Title: FERMT2 – Fermitin family member 2, Canis lupus [F1PFB4]

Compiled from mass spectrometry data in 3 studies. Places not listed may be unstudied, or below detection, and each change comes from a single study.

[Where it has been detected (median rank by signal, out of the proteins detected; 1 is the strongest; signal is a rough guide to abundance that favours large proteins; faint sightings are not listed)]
mammary tumor | rank 570 of 2000 (1 study)
endothelial colony-forming cells | rank 1600 of 7200 (1 study)

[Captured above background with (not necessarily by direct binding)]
Pals1-APEX2-EGFP with H2O2 (0 min) vs no-peroxide control [streptavidin pull-downs of APEX2 proximity-labelled proteins from MDCK-II cells]: quantified only in Pals1 0 min (n=3)